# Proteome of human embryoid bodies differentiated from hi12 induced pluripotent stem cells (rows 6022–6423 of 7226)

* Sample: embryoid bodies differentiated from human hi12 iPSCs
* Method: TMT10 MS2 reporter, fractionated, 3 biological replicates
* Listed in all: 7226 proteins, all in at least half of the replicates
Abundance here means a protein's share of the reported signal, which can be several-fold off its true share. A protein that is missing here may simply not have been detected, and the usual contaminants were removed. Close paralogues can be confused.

Rank	Gene	Accession	Share (ppm)
6022	STC2	O76061	16
6023	OLFM2	O95897	16
6024	DNAL1	Q4LDG9	16
6025	SMG5	Q9UPR3	16
6026	RPS6KB2	Q9UBS0	16
6027	RBPMS2	Q6ZRY4	16
6028	LOXL4	Q96JB6	16
6029	MLYCD	O95822	16
6030	NIN	Q8N4C6	16
6031	CCDC92	Q53HC0	16
6032	ACD	Q96AP0	16
6033	CAPN6	Q9Y6Q1	16
6034	ITGBL1	O95965	16
6035	RND3	P61587	16
6036	COX20	Q5RI15	15
6037	ACBD6	Q9BR61	15
6038	MAN1A2	O60476	15
6039	FAM83G	A6ND36	15
6040	LIPT2	A6NK58	15
6041	FSAF1	Q8NDD1	15
6042	CLCN7	P51798	15
6043	SHANK2	Q9UPX8	15
6044	ENPP4	Q9Y6X5	15
6045	TRIM44	Q96DX7	15
6046	SHARPIN	Q9H0F6	15
6047	TBCK	Q8TEA7	15
6048	NFKBIB	Q15653	15
6049	EFR3A	Q14156	15
6050	ZBTB38	Q8NAP3	15
6051	GYG1	P46976	15
6052	ALG11	Q2TAA5	15
6053	MRPL35	Q9NZE8	15
6054	EEF1AKMT1	Q8WVE0	15
6055	IFFO2	Q5TF58	15
6056	TRMT44	Q8IYL2	15
6057	EXOSC3	Q9NQT5	15
6058	CDCA7	Q9BWT1	15
6059	ZFPL1	O95159	15
6060	TDRD7	Q8NHU6	15
6061	NCALD	P61601	15
6062	CDCP1	Q9H5V8	15
6063	CRYM	Q14894	15
6064	SNX11	Q9Y5W9	15
6065	PCDH18	Q9HCL0	15
6066	PLD2	O14939	15
6067	NDUFV3	P56181	15
6068	ZFYVE9	O95405	15
6069	MAF1	Q9H063	15
6070	FRMD6	Q96NE9	15
6071	PECR	Q9BY49	15
6072	TUBB4A	P04350	15
6073	ADISSP	Q9GZN8	15
6074	ATP1A3	P13637	15
6075	GYG2	O15488	15
6076	LIN37	Q96GY3	15
6077	ACOX3	O15254	15
6078	OVCA2	Q8WZ82	15
6079	CENPC	Q03188	15
6080	ZDHHC13	Q8IUH4	15
6081	COMMD6	Q7Z4G1	15
6082	DCUN1D3	Q8IWE4	15
6083	SLC43A3	Q8NBI5	15
6084	CHFR	Q96EP1	15
6085	RFX5	P48382	15
6086	RAB43	Q86YS6	15
6087	SREBF1	P36956	15
6088	FBXW2	Q9UKT8	15
6089	THAP4	Q8WY91	15
6090	ZNF629	Q9UEG4	15
6091	NOL12	Q9UGY1	15
6092	ZKSCAN8	Q15776	15
6093	ARL15	Q9NXU5	15
6094	ORMDL3	Q8N138	15
6095	NDUFA12	Q9UI09	15
6096	RPL22L1	Q6P5R6	15
6097	ZBTB48	P10074	15
6098	CD99	P14209	15
6099	DNASE2	O00115	15
6100	ZNF483	Q8TF39	15
6101	TWNK	Q96RR1	15
6102	TRIM3	O75382	15
6103	FER	P16591	15
6104	SLC25A46	Q96AG3	15
6105	MBD2	Q9UBB5	15
6106	TBC1D20	Q96BZ9	15
6107	TIAM1	Q13009	15
6108	MTHFSD	Q2M296	15
6109	PEX10	O60683	14
6110	CANT1	Q8WVQ1	14
6111	ADARB1	P78563	14
6112	FAM32A	Q9Y421	14
6113	SEMA4D	Q92854	14
6114	WDFY2	Q96P53	14
6115	WDR7	Q9Y4E6	14
6116	SAPCD2	Q86UD0	14
6117	KIFAP3	Q92845	14
6118	CDC42EP2	O14613	14
6119	DENND5B	Q6ZUT9	14
6120	NOMO1	Q15155	14
6121	UQCC1	Q9NVA1	14
6122	SGCE	A0A2R8Y7Q5	14
6123	TXN2	Q99757	14
6124	BMP2K	Q9NSY1	14
6125	ZNG1E/ZNG1C/ZNG1F	Q5RIA9	14
6126	SAMD4A	Q9UPU9	14
6127	HTRA2	O43464	14
6128	SIPA1L2	Q9P2F8	14
6129	CDK8/CDK19	P49336	14
6130	KIAA0513	O60268	14
6131	ARAP3	Q8WWN8	14
6132	MOSPD2	Q8NHP6	14
6133	ARRB1	P49407	14
6134	SEMG1/SEMG2	P04279	14
6135	SLC29A1	Q99808	14
6136	ETV1/ETV5/ETV4	P50549	14
6137	PPFIBP2	Q8ND30	14
6138	WDR4	P57081	14
6139	SNAPC1	Q16533	14
6140	ECM1	Q16610	14
6141	DEF6	Q9H4E7	14
6142	WWP2	O00308	14
6143	EEF1AKMT2	Q5JPI9	14
6144	PYURF	Q96I23	14
6145	YRDC	Q86U90	14
6146	PLEKHA6	Q9Y2H5	14
6147	NDRG1	Q92597	14
6148	RAB11FIP2	Q7L804	14
6149	ARL14EP	Q8N8R7	14
6150	DNAJB2	P25686	14
6151	ISG15	P05161	14
6152	DBNDD1	Q9H9R9	14
6153	TOMM6	Q96B49	14
6154	NRM	Q8IXM6	14
6155	MEF2D	Q14814	14
6156	EMC3	Q9P0I2	14
6157	ZDBF2	Q9HCK1	14
6158	TRAPPC10	P48553	14
6159	FNTB	P49356	14
6160	GPAT3	Q53EU6	14
6161	RTN4IP1	Q8WWV3	14
6162	ARHGEF5	Q12774	14
6163	SMIM12	Q96EX1	14
6164	FAM83D	Q9H4H8	14
6165	OSCP1	Q8WVF1	14
6166	PIP5K1C	O60331	14
6167	NSUN6	Q8TEA1	14
6168	MT-ND4	P03905	14
6169	HAX1	O00165	14
6170	CBX8	Q9HC52	14
6171	SPP1	P10451	14
6172	RP9	Q8TA86	14
6173	ARL6	Q9H0F7	14
6174	RELB	Q01201	14
6175	SETD1B	Q9UPS6	14
6176	UBE2A	P49459	14
6177	VPS37A	Q8NEZ2	14
6178	TMEM201	Q5SNT2	14
6179	CREB1	P16220	14
6180	RBM23	Q86U06	14
6181	INPP5K	Q9BT40	14
6182	Mgu	P10746	14
6183	RBM24/RBM38	Q9BX46	14
6184	TAB3	Q8N5C8	14
6185	GSDMD	P57764	14
6186	TOR4A	Q9NXH8	14
6187	SLC7A6OS	Q96CW6	14
6188	TRAF7	Q6Q0C0	14
6189	C1orf122	Q6ZSJ8	14
6190	FAM124A	Q86V42	14
6191	LIPA	P38571	14
6192	MTMR3	Q13615	13
6193	DSTYK	Q6XUX3	13
6194	SLC25A12	O75746	13
6195	TBC1D22A	Q8WUA7	13
6196	ECSIT	Q9BQ95	13
6197	FARS2	O95363	13
6198	ING4	Q9UNL4	13
6199	TTC3	P53804	13
6200	TAPBP	O15533	13
6201	ELOVL1	Q9BW60	13
6202	WDR35	Q9P2L0	13
6203	HAUS2	Q9NVX0	13
6204	RBFA	Q8N0V3	13
6205	NAB1	Q13506	13
6206	ANKIB1	Q9P2G1	13
6207	LYSMD1	Q96S90	13
6208	TRIM11	Q96F44	13
6209	DERPC	P0CG12	13
6210	CAMK1	Q14012	13
6211	SLC41A3/SLC41A1/SLC41A2	Q96GZ6	13
6212	MARK1	Q9P0L2	13
6213	NUP42	O15504	13
6214	KLHL26	Q53HC5	13
6215	SDSL	Q96GA7	13
6216	THEMIS2	Q5TEJ8	13
6217	ZHX3	Q9H4I2	13
6218	TCF4	P15884	13
6219	PIK3CA	P42336	13
6220	MMADHC	Q9H3L0	13
6221	PPP1R35	Q8TAP8	13
6222	HOMER1	Q86YM7	13
6223	HELZ	P42694	13
6224	MTFMT	Q96DP5	13
6225	NUFIP1	Q9UHK0	13
6226	PPP1R13B	Q96KQ4	13
6227	OXSM	Q9NWU1	13
6228	HGFAC	Q04756	13
6229	DHRS13	Q6UX07	13
6230	SZT2	Q5T011	13
6231	PIAS4	Q8N2W9	13
6232	COMMD2	Q86X83	13
6233	MKRN1	Q9UHC7	13
6234	CORO2A	Q92828	13
6235	TMEM263	Q8WUH6	13
6236	ACYP2	P14621	13
6237	YBEY	P58557	13
6238	ETNK1	Q9HBU6	13
6239	GGNBP2	Q9H3C7	13
6240	BORCS6	Q96GS4	13
6241	ERICH5	Q6P6B1	13
6242	CDKN1A	P38936	13
6243	YOD1	Q5VVQ6	13
6244	CYB5R1	Q9UHQ9	13
6245	LMBRD1	Q9NUN5	13
6246	NUDT15	Q9NV35	13
6247	CDC25C	P30307	13
6248	PTCD2	Q8WV60	13
6249	HSCB	Q8IWL3	13
6250	KAT6B	A0A3B3IUA4	13
6251	NDUFAB1	O14561	13
6252	SMC1B	Q8NDV3	13
6253	CDO1	Q16878	13
6254	PAGR1	Q9BTK6	13
6255	RMI1	Q9H9A7	13
6256	VPS37C	A5D8V6	13
6257	ATG4C	Q96DT6	13
6258	BBS4	Q96RK4	13
6259	MLLT1	Q03111	13
6260	AHR	P35869	13
6261	TRPC4AP	Q8TEL6	13
6262	CYLD	Q9NQC7	13
6263	CMTR2	Q8IYT2	13
6264	BNIP3L	O60238	13
6265	MATN2	O00339	13
6266	APH1A	Q96BI3	12
6267	LAYN	Q6UX15	12
6268	AGTRAP	Q6RW13	12
6269	FTSJ1	Q9UET6	12
6270	CDC42BPG	Q6DT37	12
6271	SFT2D3	Q587I9	12
6272	P4HTM	Q9NXG6	12
6273	SPATA20	Q8TB22	12
6274	FAM171A1	Q5VUB5	12
6275	TAF2	Q6P1X5	12
6276	CCDC61	Q9Y6R9	12
6277	PLA2G15	Q8NCC3	12
6278	CLCN5	P51795	12
6279	SECISBP2L	Q93073	12
6280	LRRC8E	Q6NSJ5	12
6281	AXL	P30530	12
6282	PTPRA	P18433	12
6283	YIF1A	O95070	12
6284	PLGRKT	Q9HBL7	12
6285	VAMP2	P63027	12
6286	PIPOX	Q9P0Z9	12
6287	ZNF787	Q6DD87	12
6288	NACA	Q13765	12
6289	ULK3	Q6PHR2	12
6290	SDC2	P34741	12
6291	CLASRP	Q8N2M8	12
6292	NDUFA11	Q86Y39	12
6293	KLHL25	Q9H0H3	12
6294	CMTM6	Q9NX76	12
6295	EVPL	Q92817	12
6296	DLC1	Q96QB1	12
6297	ICA1	Q05084	12
6298	ANKRD54	Q6NXT1	12
6299	CTTNBP2	Q8WZ74	12
6300	PABIR1	Q96E09	12
6301	SCARF2	Q96GP6	12
6302	RFK	Q969G6	12
6303	MT1M	Q8N339	12
6304	ANKRD16	Q6P6B7	12
6305	POP4	O95707	12
6306	IQSEC2	Q5JU85	12
6307	RAB11FIP4	Q86YS3	12
6308	TMEM9	Q9P0T7	12
6309	TIAM2	Q8IVF5	12
6310	ZNF286A/ZNF286B	Q9HBT8	12
6311	SURF2	Q15527	12
6312	TADA1	Q96BN2	12
6313	UQCR10	Q9UDW1	12
6314	LCMT2	O60294	12
6315	OGFOD2	Q6N063	12
6316	USP37	Q86T82	12
6317	TAX1BP3	O14907	12
6318	BID	P55957	12
6319	MRPS24	Q96EL2	12
6320	STK25	O00506	12
6321	PAIP2B	Q9ULR5	12
6322	ERCC4	Q92889	12
6323	PARD6G	Q9BYG4	12
6324	IGSF1	Q8N6C5	12
6325	SYDE1	Q6ZW31	12
6326	ATG9A	Q7Z3C6	12
6327	BET1L	Q9NYM9	12
6328	DTWD2	Q8NBA8	12
6329	ZNF90	Q03938	12
6330	PTAR1	Q7Z6K3	12
6331	MEX3D	Q86XN8	12
6332	VPS13A	Q96RL7	12
6333	WDR83	Q9BRX9	12
6334	MEGF6	O75095	12
6335	TOM1L1	O75674	12
6336	PLEKHG2	Q9H7P9	12
6337	CPNE2	Q96FN4	12
6338	CLP1	Q92989	12
6339	C6orf132	Q5T0Z8	12
6340	SYPL1	Q16563	12
6341	MRPS14	O60783	12
6342	GPRC5B	Q9NZH0	12
6343	ZNHIT2	Q9UHR6	12
6344	SIK2	Q9H0K1	12
6345	MBNL2	Q5VZF2	12
6346	SLC2A10	O95528	12
6347	GNPTAB	Q3T906	12
6348	ZSCAN18	Q8TBC5	12
6349	CPE	P16870	12
6350	SLC67A1	Q96BI1	11
6351	LIAS	O43766	11
6352	WASF3	Q9UPY6	11
6353	PLXNA3	P51805	11
6354	GORAB	Q5T7V8	11
6355	TNKS	O95271	11
6356	YEATS2	Q9ULM3	11
6357	CYGB	Q8WWM9	11
6358	CA14	Q9ULX7	11
6359	SHCBP1	Q8NEM2	11
6360	ZNF316	A6NFI3	11
6361	COL17A1	Q9UMD9	11
6362	ZNRD2	O60232	11
6363	FAU	P62861	11
6364	ZFP36L2	P47974	11
6365	SLC43A2	Q8N370	11
6366	SPATA33	Q96N06	11
6367	MGST3	O14880	11
6368	VASH2	Q86V25	11
6369	CUTC	Q9NTM9	11
6370	RNF220	Q5VTB9	11
6371	CCDC138	Q96M89	11
6372	FRMD8	Q9BZ67	11
6373	MYO5C	Q9NQX4	11
6374	TP53I11	E9PNB3	11
6375	DAGLB	Q8NCG7	11
6376	FPGT/TNNI3K	O14772	11
6377	DNM1	A0A0D9SFE4	11
6378	ACTG1	P63261	11
6379	CIC	Q96RK0	11
6380	FGGY	Q96C11	11
6381	TEFM	Q96QE5	11
6382	IFRD2	Q12894	11
6383	UBE2E1	P51965	11
6384	GEMIN8	Q9NWZ8	11
6385	PCDHGA10/PCDHGA11	Q9Y5H3	11
6386	FAM168A	Q92567	11
6387	MRPL55	Q7Z7F7	11
6388	SLC16A2	P36021	11
6389	ZBTB44	Q8NCP5	11
6390	ACE	P12821	11
6391	FERMT1	Q9BQL6	11
6392	ASNSD1	U3KQP1	11
6393	JAGN1	Q8N5M9	11
6394	SLC7A3	Q8WY07	11
6395	DSEL	Q8IZU8	11
6396	ARL8B	Q9NVJ2	11
6397	ZNF141/ZNF519/ZNF732	Q15928	11
6398	AFG2B	Q9BVQ7	11
6399	UCK1	Q9HA47	11
6400	COX7B	P24311	11
6401	ATN1	P54259	11
6402	ERCC6	Q03468	11
6403	HRH1	P35367	11
6404	MID1IP1	Q9NPA3	11
6405	AEBP1	Q8IUX7	11
6406	STARD13	Q9Y3M8	11
6407	COQ9	O75208	11
6408	C2orf76	Q3KRA6	11
6409	TTPAL	Q9BTX7	11
6410	MGAT4B	Q9UQ53	11
6411	RNF10	Q8N5U6	11
6412	ATP9A	O75110	11
6413	SLC37A4	O43826	11
6414	THBS3	P49746	11
6415	MTM1	Q13496	11
6416	ASF1B	Q9NVP2	11
6417	ZNF813	Q6ZN06	11
6418	INIP	Q9NRY2	11
6419	ASB3	Q9Y575	11
6420	QSOX1	O00391	11
6421	PPP3CC	P48454	11
6422	BEND5	Q7L4P6	11
6423	GNA12	Q03113	11